AMPH, Amphiphysin, Macaca mulatta

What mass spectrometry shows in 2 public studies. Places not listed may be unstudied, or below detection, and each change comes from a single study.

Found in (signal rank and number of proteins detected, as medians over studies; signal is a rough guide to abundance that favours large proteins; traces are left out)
• supramarginal gyrus — rank 180 of 6200 (1 study)
• superior temporal gyrus — rank 200 of 6000 (1 study)
• frontal pole — rank 210 of 6000 (1 study)
• hippocampus — rank 250 of 5800 (1 study)
• hypothalamus — rank 340 of 6100 (1 study)
• primary visual cortex — rank 190 of 1200 (1 study)
• entorhinal cortex — rank 200 of 1300 (1 study)
• dorsolateral prefrontal cortex — rank 240 of 1100 (1 study)
• pituitary gland — rank 2800 of 7200 (1 study)